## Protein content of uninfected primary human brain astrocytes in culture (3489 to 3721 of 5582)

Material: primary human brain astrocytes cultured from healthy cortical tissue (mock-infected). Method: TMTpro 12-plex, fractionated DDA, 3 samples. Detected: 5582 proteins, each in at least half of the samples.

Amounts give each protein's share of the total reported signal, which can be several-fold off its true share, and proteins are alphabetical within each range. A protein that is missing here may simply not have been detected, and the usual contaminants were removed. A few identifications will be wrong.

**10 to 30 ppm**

| Gene name | Description |
| --- | --- |
| AFAP1L2 | Actin filament-associated protein 1-like 2 |
| ALDH16A1 | Aldehyde dehydrogenase family 16 member A1 |
| ANLN | Anillin |
| ANTXR2 | Anthrax toxin receptor 2 |
| AP1S1 | AP-1 complex subunit sigma-1A |
| AP1S2 | AP-1 complex subunit sigma-2 |
| ARFGEF1 | Brefeldin A-inhibited guanine nucleotide-exchange protein 1 |
| ARHGEF17 | Rho guanine nucleotide exchange factor 17 |
| ARHGEF7 | Rho guanine nucleotide exchange factor 7 |
| ARMC8 | Armadillo repeat-containing protein 8 |
| ASH2L | Set1/Ash2 histone methyltransferase complex subunit ASH2 |
| ASL | Argininosuccinate lyase |
| ATL2 | Atlastin-2 |
| ATP11C | Phospholipid-transporting ATPase IG |
| ATRN | Attractin |
| AZGP1 | Zinc-alpha-2-glycoprotein |
| B4GALT7 | Beta-1,4-galactosyltransferase 7 |
| BAG5 | BAG family molecular chaperone regulator 5 |
| BICD2 | Protein bicaudal D homolog 2 |
| BOK | Bcl-2-related ovarian killer protein |
| BRD3 | Bromodomain-containing protein 3 |
| BTF3L4 | Transcription factor BTF3 homolog 4 |
| C1GALT1 | Glycoprotein-N-acetylgalactosamine 3-beta-galactosyltransferase 1 |
| CANT1 | Soluble calcium-activated nucleotidase 1 |
| CBFB | Core-binding factor subunit beta |
| CBR4 | 3-oxoacyl-[acyl-carrier-protein] reductase |
| CCDC25 | Coiled-coil domain-containing protein 25 |
| CCNK | Cyclin-K |
| CCS | Copper chaperone for superoxide dismutase |
| CDH11 | Cadherin-11 |
| CDK5 | Cyclin-dependent kinase 5 |
| CDK6 | Cyclin-dependent kinase 6 |
| CEBPB | CCAAT/enhancer-binding protein beta |
| CERS6 | Ceramide synthase 6 |
| CES1 | Liver carboxylesterase 1 |
| CHURC1 | Protein Churchill |
| CMBL | Carboxymethylenebutenolidase homolog |
| COG8 | Conserved oligomeric Golgi complex subunit 8 |
| COL15A1 | Collagen alpha-1(XV) chain |
| COL8A2 | Collagen alpha-2(VIII) chain |
| COQ8B | Atypical kinase COQ8B, mitochondrial |
| COQ9 | Ubiquinone biosynthesis protein COQ9, mitochondrial |
| CP | Ceruloplasmin |
| CPSF4 | Cleavage and polyadenylation specificity factor subunit 4 |
| CRYBG1 | Beta/gamma crystallin domain-containing protein 1 |
| CTPS2 | CTP synthase 2 |
| CXCL8 | Interleukin-8 |
| DAAM1 | Disheveled-associated activator of morphogenesis 1 |
| DBR1 | Lariat debranching enzyme |
| DCUN1D3 | DCN1-like protein 3 |
| DDX10 | Probable ATP-dependent RNA helicase DDX10 |
| DDX60 | Probable ATP-dependent RNA helicase DDX60 |
| DHX37 | Probable ATP-dependent RNA helicase DHX37 |
| DIMT1 | Dimethyladenosine transferase |
| DIS3L2 | DIS3-like exonuclease 2 |
| DMD | Dystrophin |
| DNAJB2 | DnaJ homolog subfamily B member 2 |
| EARS2 | Nondiscriminating glutamyl-tRNA synthetase EARS2, mitochondrial |
| EGFLAM | Pikachurin |
| EHMT1 | Histone-lysine N-methyltransferase EHMT1 |
| EIF2AK3 | Eukaryotic translation initiation factor 2-alpha kinase 3 |
| EIF2B5 | Translation initiation factor eIF2B subunit epsilon |
| EMC4 | ER membrane protein complex subunit 4 |
| EML3 | Echinoderm microtubule-associated protein-like 3 |
| ENTPD5 | Nucleoside diphosphate phosphatase ENTPD5 |
| EP300 | Histone acetyltransferase p300 |
| EPB41 | Protein 4.1 |
| EXOSC2 | Exosome complex component RRP4 |
| EXOSC5 | Exosome complex component RRP46 |
| FAH | Fumarylacetoacetase |
| FAM20B | Glycosaminoglycan xylosylkinase |
| FIBP | Acidic fibroblast growth factor intracellular-binding protein |
| FSD1 | Fibronectin type III and SPRY domain-containing protein 1 |
| FYCO1 | FYVE and coiled-coil domain-containing protein 1 |
| FYTTD1 | UAP56-interacting factor |
| GABARAPL2 | Gamma-aminobutyric acid receptor-associated protein-like 2 |
| GDAP2 | Ganglioside-induced differentiation-associated protein 2 |
| GIPC1 | PDZ domain-containing protein GIPC1 |
| GLIPR1 | Glioma pathogenesis-related protein 1 |
| GMPPA | Mannose-1-phosphate guanylyltransferase regulatory subunit alpha |
| GNL1 | Guanine nucleotide-binding protein-like 1 |
| GOLGA1 | Golgin subfamily A member 1 |
| GSDME | Gasdermin-E |
| GSTM2 | Glutathione S-transferase Mu 2 |
| GSTZ1 | Maleylacetoacetate isomerase |
| GTF2H4 | General transcription factor IIH subunit 4 |
| GTF3C2 | General transcription factor 3C polypeptide 2 |
| GTPBP6 | Putative GTP-binding protein 6 |
| GXYLT2 | Glucoside xylosyltransferase 2 |
| GYG1 | Glycogenin-1 |
| HPRT1 | Hypoxanthine-guanine phosphoribosyltransferase |
| HTT | Huntingtin |
| ICMT | Protein-S-isoprenylcysteine O-methyltransferase |
| INTS7 | Integrator complex subunit 7 |
| IPO4 | Importin-4 |
| IRF2BP1 | Interferon regulatory factor 2-binding protein 1 |
| ISOC1 | Isochorismatase domain-containing protein 1 |
| JAGN1 | Protein jagunal homolog 1 |
| JAK1 | Tyrosine-protein kinase JAK1 |
| KIAA2013 | Uncharacterized protein KIAA2013 |
| KLC2 | Kinesin light chain 2 |
| L3HYPDH | Trans-3-hydroxy-L-proline dehydratase |
| LDLRAP1 | Low density lipoprotein receptor adapter protein 1 |
| MAOA | Amine oxidase [flavin-containing] A |
| MAP2K3 | Dual specificity mitogen-activated protein kinase kinase 3 |
| MCRIP1 | Mapk-regulated corepressor-interacting protein 1 |
| MED23 | Mediator of RNA polymerase II transcription subunit 23 |
| MED24 | Mediator of RNA polymerase II transcription subunit 24 |
| MFSD1 | Lysosomal dipeptide transporter MFSD1 |
| MRPL49 | Large ribosomal subunit protein mL49 |
| MRPL51 | Large ribosomal subunit protein mL51 |
| MTMR9 | Myotubularin-related protein 9 |
| NACC1 | Nucleus accumbens-associated protein 1 |
| NDRG3 | Protein NDRG3 |
| NDST1 | Bifunctional heparan sulfate N-deacetylase/N-sulfotransferase 1 |
| NEK9 | Serine/threonine-protein kinase Nek9 |
| NEMP1 | Nuclear envelope integral membrane protein 1 |
| NFXL1 | NF-X1-type zinc finger protein NFXL1 |
| NIPBL | Nipped-B-like protein |
| NMI | N-myc-interactor |
| NOL10 | Nucleolar protein 10 |
| NUDT16L1 | Tudor-interacting repair regulator protein |
| OASL | 2'-5'-oligoadenylate synthase-like protein |
| ORMDL2 | ORM1-like protein 2 |
| OSBPL3 | Oxysterol-binding protein-related protein 3 |
| OSBPL9 | Oxysterol-binding protein-related protein 9 |
| PAIP1 | Polyadenylate-binding protein-interacting protein 1 |
| PBDC1 | Protein PBDC1 |
| PDCD1LG2 | Programmed cell death 1 ligand 2 |
| PDCD4 | Programmed cell death protein 4 |
| PIGO | GPI ethanolamine phosphate transferase 3, catalytic subunit |
| PIK3C3 | Phosphatidylinositol 3-kinase catalytic subunit type 3 |
| PITPNB | Phosphatidylinositol transfer protein beta isoform |
| PLA2G4A | Cytosolic phospholipase A2 |
| PLEKHO2 | Pleckstrin homology domain-containing family O member 2 |
| PMFBP1 | Polyamine-modulated factor 1-binding protein 1 |
| PNO1 | RNA-binding protein PNO1 |
| POLB | DNA polymerase beta |
| POP1 | Ribonucleases P/MRP protein subunit POP1 |
| PPIE | Peptidyl-prolyl cis-trans isomerase E |
| PPM1A | Protein phosphatase 1A |
| PPP2CB | Serine/threonine-protein phosphatase 2A catalytic subunit beta isoform |
| PPP2R1B | Serine/threonine-protein phosphatase 2A 65 kDa regulatory subunit A beta isoform |
| PRDM2 | PR domain zinc finger protein 2 |
| PRKACB | cAMP-dependent protein kinase catalytic subunit beta |
| PRPSAP1 | Phosphoribosyl pyrophosphate synthase-associated protein 1 |
| PTP4A2 | Protein tyrosine phosphatase type IVA 2 |
| PUM1 | Pumilio homolog 1 |
| RAB11A | Ras-related protein Rab-11A |
| RAB22A | Ras-related protein Rab-22A |
| RABEP1 | Rab GTPase-binding effector protein 1 |
| RAC2 | Ras-related C3 botulinum toxin substrate 2 |
| RBM5 | RNA-binding protein 5 |
| RDH10 | Retinol dehydrogenase 10 |
| RELCH | RAB11-binding protein RELCH |
| RIF1 | Telomere-associated protein RIF1 |
| RMDN2 | Regulator of microtubule dynamics protein 2 |
| RMND1 | Required for meiotic nuclear division protein 1 homolog |
| RNF114 | E3 ubiquitin-protein ligase RNF114 |
| RPLP1 | Large ribosomal subunit protein P1 |
| RRP7A | Ribosomal RNA-processing protein 7 homolog A |
| S100A9 | Protein S100-A9 |
| SAA1 | Serum amyloid A-1 protein |
| SAMD9 | Sterile alpha motif domain-containing protein 9 |
| SAP30BP | SAP30-binding protein |
| SAR1B | Small COPII coat GTPase SAR1B |
| SCAF1 | Splicing factor, arginine/serine-rich 19 |
| SCAF11 | Protein SCAF11 |
| SCAF8 | SR-related and CTD-associated factor 8 |
| SCD5 | Stearoyl-CoA desaturase 5 |
| SDC2 | Syndecan-2 |
| SEC14L2 | SEC14-like protein 2 |
| SHFL | Shiftless antiviral inhibitor of ribosomal frameshifting protein |
| SLC25A32 | Solute carrier family 25 member 32 |
| SLC2A6 | Solute carrier family 2, facilitated glucose transporter member 6 |
| SLC38A2 | Sodium-coupled neutral amino acid symporter 2 |
| SLC6A6 | Sodium- and chloride-dependent taurine transporter |
| SOX2 | Transcription factor SOX-2 |
| SPPL2A | Signal peptide peptidase-like 2A |
| SREK1 | Splicing regulatory glutamine/lysine-rich protein 1 |
| SRGAP2 | SLIT-ROBO Rho GTPase-activating protein 2 |
| STAM2 | Signal transducing adapter molecule 2 |
| STK3 | Serine/threonine-protein kinase 3 |
| STK39 | STE20/SPS1-related proline-alanine-rich protein kinase |
| TBC1D10A | TBC1 domain family member 10A |
| TBC1D9B | TBC1 domain family member 9B |
| TBCE | Tubulin-specific chaperone E |
| TFB1M | Dimethyladenosine transferase 1, mitochondrial |
| THOC7 | THO complex subunit 7 |
| TLR3 | Toll-like receptor 3 |
| TMA16 | Translation machinery-associated protein 16 |
| TMEM126A | Transmembrane protein 126A |
| TMEM132A | Transmembrane protein 132A |
| TMEM179B | Transmembrane protein 179B |
| TMEM41A | Transmembrane protein 41A |
| TMT1B | Thiol S-methyltransferase TMT1B |
| TRAPPC9 | Trafficking protein particle complex subunit 9 |
| TRIM3 | Tripartite motif-containing protein 3 |
| TRMT112 | Multifunctional methyltransferase subunit TRM112-like protein |
| TRPM4 | Transient receptor potential cation channel subfamily M member 4 |
| TRPV2 | Transient receptor potential cation channel subfamily V member 2 |
| TSSC4 | U5 small nuclear ribonucleoprotein TSSC4 |
| TUBGCP2 | Gamma-tubulin complex component 2 |
| UBE2D2 | Ubiquitin-conjugating enzyme E2 D2 |
| UBE2R2 | Ubiquitin-conjugating enzyme E2 R2 |
| UBE2V1 | Ubiquitin-conjugating enzyme E2 variant 1 |
| UBE2V2 | Ubiquitin-conjugating enzyme E2 variant 2 |
| UBR1 | E3 ubiquitin-protein ligase UBR1 |
| UBXN7 | UBX domain-containing protein 7 |
| UFC1 | Ubiquitin-fold modifier-conjugating enzyme 1 |
| URB1 | Nucleolar pre-ribosomal-associated protein 1 |
| USP4 | Ubiquitin carboxyl-terminal hydrolase 4 |
| UTP18 | U3 small nucleolar RNA-associated protein 18 homolog |
| VMA22 | Vacuolar ATPase assembly protein VMA22 |
| VPS11 | Vacuolar protein sorting-associated protein 11 homolog |
| VPS39 | Vam6/Vps39-like protein |
| VPS4A | Vacuolar protein sorting-associated protein 4A |
| VTA1 | Vacuolar protein sorting-associated protein VTA1 homolog |
| VTI1A | Vesicle transport through interaction with t-SNAREs homolog 1A |
| WBP2 | WW domain-binding protein 2 |
| XPC | DNA repair protein complementing XP-C cells |
| XPO7 | Exportin-7 |
| YIF1B | Protein YIF1B |
| ZC3H11A | Zinc finger CCCH domain-containing protein 11A |
| ZC3H4 | Zinc finger CCCH domain-containing protein 4 |
| ZC3HC1 | Zinc finger C3HC-type protein 1 |
| ZDHHC13 | Palmitoyltransferase ZDHHC13 |
| ZDHHC17 | Palmitoyltransferase ZDHHC17 |
| ZDHHC20 | Palmitoyltransferase ZDHHC20 |
| ZMYM2 | Zinc finger MYM-type protein 2 |
| ZNF185 | Zinc finger protein 185 |
| ZNF23 | Zinc finger protein 23 |
| ZNF346 | Zinc finger protein 346 |